# RHTO_01160 – NTP_transf_9 domain-containing protein in Rhodotorula toruloides

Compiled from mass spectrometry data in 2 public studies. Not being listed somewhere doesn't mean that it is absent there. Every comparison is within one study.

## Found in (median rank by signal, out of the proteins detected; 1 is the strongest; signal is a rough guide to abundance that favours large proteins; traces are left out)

cultured cells [#680 of 2600 (2 studies, 670 to 680)]

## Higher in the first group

Rhodotorula toruloides cells grown on xylose in batch bioreactors; 120 h stationary phase vs 48 h exponential phase: 1.7x (n=3)
Rhodotorula toruloides cells grown on xylose in batch bioreactors; 168 h late stationary phase vs 48 h exponential phase: 1.9x (n=3)